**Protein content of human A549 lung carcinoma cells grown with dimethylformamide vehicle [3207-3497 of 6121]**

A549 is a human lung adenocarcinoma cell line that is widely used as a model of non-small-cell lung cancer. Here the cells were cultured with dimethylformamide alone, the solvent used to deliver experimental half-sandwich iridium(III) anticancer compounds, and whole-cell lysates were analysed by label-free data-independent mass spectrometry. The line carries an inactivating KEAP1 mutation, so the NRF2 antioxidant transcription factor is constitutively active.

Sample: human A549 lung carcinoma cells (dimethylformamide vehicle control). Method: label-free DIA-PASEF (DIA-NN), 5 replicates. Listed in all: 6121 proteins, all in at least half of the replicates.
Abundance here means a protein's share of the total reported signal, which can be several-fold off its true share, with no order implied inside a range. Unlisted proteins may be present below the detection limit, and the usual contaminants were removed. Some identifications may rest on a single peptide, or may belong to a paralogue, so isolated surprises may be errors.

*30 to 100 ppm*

| gene | accession | name |
| --- | --- | --- |
| AARSD1 | Q9BTE6 | Alanyl-tRNA editing protein Aarsd1 |
| ABT1 | Q9ULW3 | Activator of basal transcription 1 |
| ACSF2 | Q96CM8 | Medium-chain acyl-CoA ligase ACSF2, mitochondrial |
| ACY1 | Q03154 | Aminoacylase-1 |
| AFDN | P55196 | Afadin |
| AFG2A | Q8NB90 | ATPase family gene 2 protein homolog A |
| AGMAT | Q9BSE5 | Guanidino acid hydrolase, mitochondrial |
| AKAP13 | Q12802 | A-kinase anchor protein 13 |
| ALKBH2 | Q6NS38 | DNA oxidative demethylase ALKBH2 |
| ANAPC13 | Q9BS18 | Anaphase-promoting complex subunit 13 |
| ANK3 | Q12955 | Ankyrin-3 |
| ANKLE2 | Q86XL3 | Ankyrin repeat and LEM domain-containing protein 2 |
| ANKS3 | Q6ZW76 | Ankyrin repeat and SAM domain-containing protein 3 |
| APOBEC3B | Q9UH17 | DNA dC->dU-editing enzyme APOBEC-3B |
| AQR | O60306 | RNA helicase aquarius |
| ASCC1 | A0A5F9ZH79 | Activating signal cointegrator 1 complex subunit 1 |
| ASCC2 | Q9H1I8 | Activating signal cointegrator 1 complex subunit 2 |
| ASMTL | O95671 | Probable bifunctional dTTP/UTP pyrophosphatase/methyltransferase protein |
| ATG7 | O95352 | Ubiquitin-like modifier-activating enzyme ATG7 |
| ATL1 | Q8WXF7 | Atlastin-1 |
| ATP6V0A1 | Q93050 | V-type proton ATPase 116 kDa subunit a 1 |
| ATPAF2 | Q8N5M1 | ATP synthase mitochondrial F1 complex assembly factor 2 |
| ATXN2 | Q99700 | Ataxin-2 |
| ATXN3 | P54252 | Ataxin-3 |
| BCKDHB | P21953 | 2-oxoisovalerate dehydrogenase subunit beta, mitochondrial |
| BLOC1S6 | Q9UL45 | Biogenesis of lysosome-related organelles complex 1 subunit 6 |
| BLTP3A | Q6BDS2 | Bridge-like lipid transfer protein family member 3A |
| BOD1L1 | Q8NFC6 | Biorientation of chromosomes in cell division protein 1-like 1 |
| BOLA1 | Q9Y3E2 | BolA-like protein 1 |
| BTD | P43251 | Biotinidase |
| C8orf33 | Q9H7E9 | UPF0488 protein C8orf33 |
| CAMK2G | Q13555 | Calcium/calmodulin-dependent protein kinase type II subunit gamma |
| CARMIL1 | Q5VZK9 | F-actin-uncapping protein LRRC16A |
| CBX1 | P83916 | Chromobox protein homolog 1 |
| CDC26 | Q8NHZ8 | Anaphase-promoting complex subunit CDC26 |
| CDK19 | Q9BWU1 | Cyclin-dependent kinase 19 |
| CDK6 | Q00534 | Cyclin-dependent kinase 6 |
| CDKN2AIP | Q9NXV6 | CDKN2A-interacting protein |
| CENPB | P07199 | Major centromere autoantigen B |
| CHD8 | Q9HCK8 | Chromodomain-helicase-DNA-binding protein 8 |
| CHID1 | Q9BWS9 | Chitinase domain-containing protein 1 |
| CIB1 | Q99828 | Calcium and integrin-binding protein 1 |
| CLIC4 | Q9Y696 | Chloride intracellular channel protein 4 |
| COA4 | Q9NYJ1 | Cytochrome c oxidase assembly factor 4 homolog, mitochondrial |
| COG8 | Q96MW5 | Conserved oligomeric Golgi complex subunit 8 |
| CP | P00450 | Ceruloplasmin |
| CREB1 | P16220 | Cyclic AMP-responsive element-binding protein 1 |
| CTNNB1 | P35222 | Catenin beta-1 |
| CWF19L1 | Q69YN2 | CWF19-like protein 1 |
| CYBA | P13498 | Cytochrome b-245 light chain |
| DBR1 | Q9UK59 | Lariat debranching enzyme |
| DDX3Y | O15523 | ATP-dependent RNA helicase DDX3Y |
| DECR2 | Q9NUI1 | Peroxisomal 2,4-dienoyl-CoA reductase [(3E)-enoyl-CoA-producing] |
| DEGS1 | O15121 | Sphingolipid delta(4)-desaturase DES1 |
| DENND10 | Q8TCE6 | DENN domain-containing protein 10 |
| DERL2 | Q9GZP9 | Derlin-2 |
| DHRS7 | Q9Y394 | Dehydrogenase/reductase SDR family member 7 |
| DHX32 | Q7L7V1 | Putative pre-mRNA-splicing factor ATP-dependent RNA helicase DHX32 |
| DIMT1 | Q9UNQ2 | Dimethyladenosine transferase |
| DLGAP5 | Q15398 | Disks large-associated protein 5 |
| DPH5 | Q9H2P9 | Diphthine methyl ester synthase |
| DPP7 | Q9UHL4 | Dipeptidyl peptidase 2 |
| DUSP23 | Q9BVJ7 | Dual specificity protein phosphatase 23 |
| EED | O75530 | Polycomb protein EED |
| EHD4 | Q9H223 | EH domain-containing protein 4 |
| EIF4G3 | A0A0U1RQK7 | Eukaryotic translation initiation factor 4 gamma 3 |
| ELOVL5 | Q9NYP7 | Very long chain fatty acid elongase 5 |
| EPN2 | O95208 | Epsin-2 |
| ERBIN | A0A8V8TPD2 | Erbb2 interacting protein |
| EXD2 | Q9NVH0 | Exonuclease 3'-5' domain-containing protein 2 |
| F11R | Q9Y624 | Junctional adhesion molecule A |
| FAIM | Q9NVQ4 | Fas apoptotic inhibitory molecule 1 |
| FAM3C | Q92520 | Protein FAM3C |
| FASTKD5 | Q7L8L6 | FAST kinase domain-containing protein 5, mitochondrial |
| FEZ2 | Q9UHY8 | Fasciculation and elongation protein zeta-2 |
| FIP1L1 | Q6UN15 | Pre-mRNA 3'-end-processing factor FIP1 |
| FITM2 | Q8N6M3 | Acyl-coenzyme A diphosphatase FITM2 |
| FNBP1 | Q96RU3 | Formin-binding protein 1 |
| FNBP4 | Q8N3X1 | Formin-binding protein 4 |
| GALNT1 | Q10472 | Polypeptide N-acetylgalactosaminyltransferase 1 |
| GALNT10 | Q86SR1 | Polypeptide N-acetylgalactosaminyltransferase 10 |
| GALT | P07902 | Galactose-1-phosphate uridylyltransferase |
| GATAD2A | Q86YP4 | Transcriptional repressor p66-alpha |
| GATC | O43716 | Glutamyl-tRNA(Gln) amidotransferase subunit C, mitochondrial |
| GCDH | Q92947 | Glutaryl-CoA dehydrogenase, mitochondrial |
| GFER | P55789 | FAD-linked sulfhydryl oxidase ALR |
| GGACT | Q9BVM4 | Gamma-glutamylaminecyclotransferase |
| GGCX | P38435 | Vitamin K-dependent gamma-carboxylase |
| GHDC | Q8N2G8 | GH3 domain-containing protein |
| GIT1 | Q9Y2X7 | ARF GTPase-activating protein GIT1 |
| GLYR1 | Q49A26 | Cytokine-like nuclear factor N-PAC |
| GMPPA | Q96IJ6 | Mannose-1-phosphate guanylyltransferase regulatory subunit alpha |
| GNL1 | P36915 | Guanine nucleotide-binding protein-like 1 |
| GPCPD1 | Q9NPB8 | Glycerophosphocholine phosphodiesterase GPCPD1 |
| GPX2 | P18283 | Glutathione peroxidase 2 |
| GRIPAP1 | Q4V328 | GRIP1-associated protein 1 |
| HELLS | Q9NRZ9 | Lymphoid-specific helicase |
| HID1 | Q8IV36 | Protein HID1 |
| HSPA12A | O43301 | Heat shock 70 kDa protein 12A |
| IDUA | P35475 | Alpha-L-iduronidase |
| IER3IP1 | Q9Y5U9 | Immediate early response 3-interacting protein 1 |
| IFT25 | Q9Y547 | Intraflagellar transport protein 25 homolog |
| IMPA2 | O14732 | Inositol monophosphatase 2 |
| IRF2BPL | Q9H1B7 | Probable E3 ubiquitin-protein ligase IRF2BPL |
| ISCU | Q9H1K1 | Iron-sulfur cluster assembly enzyme ISCU |
| ITPRID2 | P28290 | Protein ITPRID2 |
| IVNS1ABP | Q9Y6Y0 | Influenza virus NS1A-binding protein |
| KATNB1 | Q9BVA0 | Katanin p80 WD40 repeat-containing subunit B1 |
| KGD4 | P82909 | Alpha-ketoglutarate dehydrogenase component 4 |
| KIFC3 | H3BMZ5 | Kinesin-like protein |
| LAMTOR5 | O43504 | Ragulator complex protein LAMTOR5 |
| LIMD1 | Q9UGP4 | LIM domain-containing protein 1 |
| LIMS1 | A0A8Q3WKP0 | LIM and senescent cell antigen-like-containing domain protein |
| LLPH | Q9BRT6 | Protein LLP homolog |
| LNPK | Q9C0E8 | Endoplasmic reticulum junction formation protein lunapark |
| LPIN2 | Q92539 | Phosphatidate phosphatase LPIN2 |
| LRRC41 | Q15345 | Leucine-rich repeat-containing protein 41 |
| LSG1 | Q9H089 | Large subunit GTPase 1 homolog |
| LUC7L3 | O95232 | Luc7-like protein 3 |
| MAD1L1 | Q9Y6D9 | Mitotic spindle assembly checkpoint protein MAD1 |
| MBD3 | O95983 | Methyl-CpG-binding domain protein 3 |
| MBOAT7 | Q96N66 | Membrane-bound acylglycerophosphatidylinositol O-acyltransferase MBOAT7 |
| MDN1 | Q9NU22 | Midasin |
| MED17 | Q9NVC6 | Mediator of RNA polymerase II transcription subunit 17 |
| MED19 | A0JLT2 | Mediator of RNA polymerase II transcription subunit 19 |
| MEPCE | Q7L2J0 | 7SK snRNA methylphosphate capping enzyme |
| METTL26 | Q96S19 | Methyltransferase-like 26 |
| MKRN2 | Q9H000 | E3 ubiquitin-protein ligase makorin-2 |
| MLF2 | Q15773 | Myeloid leukemia factor 2 |
| MLPH | Q9BV36 | Melanophilin |
| MNAT1 | P51948 | CDK-activating kinase assembly factor MAT1 |
| MOCS2 | O96033 | Molybdopterin synthase sulfur carrier subunit |
| MOCS3 | O95396 | Adenylyltransferase and sulfurtransferase MOCS3 |
| MORF4L1 | B3KTM8 | Mortality factor 4-like protein 1 |
| MRPL23 | Q16540 | Large ribosomal subunit protein uL23m |
| MRPL3 | P09001 | Large ribosomal subunit protein uL3m |
| MRPL43 | Q8N983 | Large ribosomal subunit protein mL43 |
| MRPS10 | P82664 | Small ribosomal subunit protein uS10m |
| MRPS18B | Q9Y676 | Small ribosomal subunit protein mS40 |
| MSI2 | Q96DH6 | RNA-binding protein Musashi homolog 2 |
| MSRB3 | F5H199 | Peptide-methionine (R)-S-oxide reductase |
| MTFMT | Q96DP5 | Methionyl-tRNA formyltransferase, mitochondrial |
| MYO15B | Q96JP2 | Unconventional myosin-XVB |
| NAA20 | P61599 | N-alpha-acetyltransferase 20 |
| NAA35 | Q5VZE5 | N-alpha-acetyltransferase 35, NatC auxiliary subunit |
| NBEA | Q8NFP9 | Neurobeachin |
| NDUFA3 | O95167 | NADH dehydrogenase [ubiquinone] 1 alpha subcomplex subunit 3 |
| NEDD4L | Q96PU5 | E3 ubiquitin-protein ligase NEDD4-like |
| NELFE | P18615 | Negative elongation factor E |
| NIFK | Q9BYG3 | MKI67 FHA domain-interacting nucleolar phosphoprotein |
| NME1 | P15531 | Nucleoside diphosphate kinase A |
| NME4 | O00746 | Nucleoside diphosphate kinase, mitochondrial |
| NOL11 | Q9H8H0 | Nucleolar protein 11 |
| NRP2 | O60462 | Neuropilin-2 |
| NSMCE3 | Q96MG7 | Non-structural maintenance of chromosomes element 3 homolog |
| NT5C3A | Q9H0P0 | Cytosolic 5'-nucleotidase 3A |
| NUDT2 | P50583 | Bis(5'-nucleosyl)-tetraphosphatase [asymmetrical] |
| NUMB | P49757 | Protein numb homolog |
| NVL | O15381 | Nuclear valosin-containing protein-like |
| OGFOD1 | Q8N543 | Prolyl 3-hydroxylase OGFOD1 |
| ORMDL2 | Q53FV1 | ORM1-like protein 2 |
| OS9 | Q13438 | Protein OS-9 |
| OSTF1 | Q92882 | Osteoclast-stimulating factor 1 |
| OTUD4 | Q01804 | OTU domain-containing protein 4 |
| OVCA2 | Q8WZ82 | Esterase OVCA2 |
| PAAF1 | Q9BRP4 | Proteasomal ATPase-associated factor 1 |
| PALS1 | Q8N3R9 | Protein PALS1 |
| PANK4 | Q9NVE7 | 4'-phosphopantetheine phosphatase |
| PCM1 | Q15154 | Pericentriolar material 1 protein |
| PDE6D | O43924 | Retinal rod rhodopsin-sensitive cGMP 3',5'-cyclic phosphodiesterase subunit delta |
| PEX14 | O75381 | Peroxisomal membrane protein PEX14 |
| PHLDB2 | Q86SQ0 | Pleckstrin homology-like domain family B member 2 |
| PIGT | Q969N2 | GPI-anchor transamidase component PIGT |
| PKN1 | Q16512 | Serine/threonine-protein kinase N1 |
| PKP4 | Q99569 | Plakophilin-4 |
| PLCD1 | P51178 | 1-phosphatidylinositol 4,5-bisphosphate phosphodiesterase delta-1 |
| PLIN2 | Q99541 | Perilipin-2 |
| PML | P29590 | Protein PML |
| POFUT1 | Q9H488 | GDP-fucose protein O-fucosyltransferase 1 |
| POLR3B | Q9NW08 | DNA-directed RNA polymerase III subunit RPC2 |
| POM121C | A8CG34 | Nuclear envelope pore membrane protein POM 121C |
| PPIE | Q9UNP9 | Peptidyl-prolyl cis-trans isomerase E |
| PPIP5K2 | O43314 | Inositol hexakisphosphate and diphosphoinositol-pentakisphosphate kinase 2 |
| PPL | O60437 | Periplakin |
| PPP6R1 | Q9UPN7 | Serine/threonine-protein phosphatase 6 regulatory subunit 1 |
| PRNP | P04156 | Major prion protein |
| PTBP3 | O95758 | Polypyrimidine tract-binding protein 3 |
| PTDSS2 | Q9BVG9 | Phosphatidylserine synthase 2 |
| PTGFRN | Q9P2B2 | Prostaglandin F2 receptor negative regulator |
| PTGS2 | P35354 | Prostaglandin G/H synthase 2 |
| PXMP2 | Q9NR77 | Peroxisomal membrane protein 2 |
| QTRT1 | Q9BXR0 | Queuine tRNA-ribosyltransferase catalytic subunit 1 |
| RAD9A | Q99638 | Cell cycle checkpoint control protein RAD9A |
| RARS2 | A0A8I5KP51 | Probable arginine--tRNA ligase, mitochondrial |
| RBBP6 | Q7Z6E9 | E3 ubiquitin-protein ligase RBBP6 |
| RBM26 | Q5T8P6 | RNA-binding protein 26 |
| RCE1 | Q9Y256 | CAAX prenyl protease 2 |
| REEP6 | Q96HR9 | Receptor expression-enhancing protein 6 |
| RELA | Q04206 | Transcription factor p65 |
| RFT1 | Q96AA3 | Man(5)GlcNAc(2)-PP-dolichol translocation protein RFT1 |
| RHOF | Q9HBH0 | Rho-related GTP-binding protein RhoF |
| RIOX1 | Q9H6W3 | Ribosomal oxygenase 1 |
| RMC1 | Q96DM3 | Regulator of MON1-CCZ1 complex |
| RMDN1 | Q96DB5 | Regulator of microtubule dynamics protein 1 |
| RNF7 | Q9UBF6 | RING-box protein 2 |
| ROR1 | Q01973 | Inactive tyrosine-protein kinase transmembrane receptor ROR1 |
| RPAP1 | Q9BWH6 | RNA polymerase II-associated protein 1 |
| RPP25L | Q8N5L8 | Ribonuclease P protein subunit p25-like protein |
| RPS4Y1 | P22090 | Small ribosomal subunit protein eS4, Y isoform 1 |
| RTN3 | B7Z4M1 | Reticulon |
| SCD | O00767 | Stearoyl-CoA desaturase |
| SCFD1 | Q8WVM8 | Sec1 family domain-containing protein 1 |
| SCLY | Q96I15 | Selenocysteine lyase |
| SCYL1 | Q96KG9 | N-terminal kinase-like protein |
| SEH1L | Q96EE3 | Nucleoporin SEH1 |
| SELENOI | Q9C0D9 | Ethanolaminephosphotransferase 1 |
| SELENOO | Q9BVL4 | Protein adenylyltransferase SelO, mitochondrial |
| SEPTIN11 | Q9NVA2 | Septin-11 |
| SETDB1 | Q15047 | Histone-lysine N-methyltransferase SETDB1 |
| SGPP1 | Q9BX95 | Sphingosine-1-phosphate phosphatase 1 |
| SHCBP1 | Q8NEM2 | SHC SH2 domain-binding protein 1 |
| SHPK | Q9UHJ6 | Sedoheptulokinase |
| SIPA1L3 | O60292 | Signal-induced proliferation-associated 1-like protein 3 |
| SLC12A9 | Q9BXP2 | Solute carrier family 12 member 9 |
| SLC25A22 | Q9H936 | Mitochondrial glutamate carrier 1 |
| SLC25A40 | Q8TBP6 | Mitochondrial glutathione transporter SLC25A40 |
| SLC35F6 | Q8N357 | Solute carrier family 35 member F6 |
| SMARCA2 | P51531 | SWI/SNF-related matrix-associated actin-dependent regulator of chromatin subfamily A member 2 |
| SNF8 | Q96H20 | Vacuolar-sorting protein SNF8 |
| SPATA20 | Q8TB22 | Spermatogenesis-associated protein 20 |
| SPG7 | Q9UQ90 | Mitochondrial inner membrane m-AAA protease component paraplegin |
| SRBD1 | Q8N5C6 | S1 RNA-binding domain-containing protein 1 |
| SRCAP | Q6ZRS2 | Helicase SRCAP |
| SRPRA | P08240 | Signal recognition particle receptor subunit alpha |
| STAM | Q92783 | Signal transducing adapter molecule 1 |
| STAM2 | O75886 | Signal transducing adapter molecule 2 |
| STAMBPL1 | Q96FJ0 | AMSH-like protease |
| STAT2 | P52630 | Signal transducer and activator of transcription 2 |
| STIM1 | Q13586 | Stromal interaction molecule 1 |
| STK38 | Q15208 | Serine/threonine-protein kinase 38 |
| STRN | O43815 | Striatin |
| STX5 | Q13190 | Syntaxin-5 |
| SUMO1 | P63165 | Small ubiquitin-related modifier 1 |
| SURF1 | Q15526 | Surfeit locus protein 1 |
| SVIL | O95425 | Supervillin |
| TAF9 | Q16594 | Transcription initiation factor TFIID subunit 9 |
| TBC1D13 | Q9NVG8 | TBC1 domain family member 13 |
| TBC1D23 | Q9NUY8 | TBC1 domain family member 23 |
| TBC1D5 | Q92609 | TBC1 domain family member 5 |
| TBC1D9B | Q66K14 | TBC1 domain family member 9B |
| TERF2 | Q15554 | Telomeric repeat-binding factor 2 |
| TGFBI | Q15582 | Transforming growth factor-beta-induced protein ig-h3 |
| TIA1 | C9JTN7 | TIA1 cytotoxic granule associated RNA binding protein |
| TIMM10 | P62072 | Mitochondrial import inner membrane translocase subunit Tim10 |
| TK1 | P04183 | Thymidine kinase, cytosolic |
| TMEM222 | Q9H0R3 | Transmembrane protein 222 |
| TMEM70 | Q9BUB7 | Transmembrane protein 70, mitochondrial |
| TMF1 | P82094 | TATA element modulatory factor |
| TNFRSF10B | O14763 | Tumor necrosis factor receptor superfamily member 10B |
| TOR4A | Q9NXH8 | Torsin-4A |
| TOX4 | O94842 | TOX high mobility group box family member 4 |
| TRA2A | Q13595 | Transformer-2 protein homolog alpha |
| TRIO | O75962 | Triple functional domain protein |
| TRMT6 | Q9UJA5 | tRNA (adenine(58)-N(1))-methyltransferase non-catalytic subunit TRM6 |
| TRUB1 | Q8WWH5 | Pseudouridylate synthase TRUB1 |
| TSPAN15 | O95858 | Tetraspanin-15 |
| TTC38 | Q5R3I4 | Tetratricopeptide repeat protein 38 |
| UBAP2 | Q5T6F2 | Ubiquitin-associated protein 2 |
| UBE2Q1 | Q7Z7E8 | Ubiquitin-conjugating enzyme E2 Q1 |
| UBLCP1 | Q8WVY7 | Ubiquitin-like domain-containing CTD phosphatase 1 |
| UBR3 | Q6ZT12 | E3 ubiquitin-protein ligase UBR3 |
| UEVLD | Q8IX04 | Ubiquitin-conjugating enzyme E2 variant 3 |
| UHRF2 | Q96PU4 | E3 ubiquitin-protein ligase UHRF2 |
| UQCRQ | O14949 | Cytochrome b-c1 complex subunit 8 |
| USP11 | G5E9A6 | Ubiquitin carboxyl-terminal hydrolase |
| USP48 | Q86UV5 | Ubiquitin carboxyl-terminal hydrolase 48 |
| VIRMA | Q69YN4 | Protein virilizer homolog |
| VPS33A | Q96AX1 | Vacuolar protein sorting-associated protein 33A |
| VPS37A | Q8NEZ2 | Vacuolar protein sorting-associated protein 37A |
| VPS50 | Q96JG6 | Syndetin |
| WASF2 | Q9Y6W5 | Actin-binding protein WASF2 |
| WASHC2C | Q9Y4E1 | WASH complex subunit 2C |
| WDR35 | Q9P2L0 | WD repeat-containing protein 35 |
| WDR7 | Q9Y4E6 | WD repeat-containing protein 7 |
| WWC3 | Q9ULE0 | Protein WWC3 |
| XIAP | P98170 | E3 ubiquitin-protein ligase XIAP |
| YAP1 | P46937 | Transcriptional coactivator YAP1 |
| YTHDC2 | Q9H6S0 | 3'-5' RNA helicase YTHDC2 |
| ZDHHC21 | Q8IVQ6 | Palmitoyltransferase ZDHHC21 |
| ZNF687 | Q8N1G0 | Zinc finger protein 687 |
| ZNHIT2 | Q9UHR6 | Zinc finger HIT domain-containing protein 2 |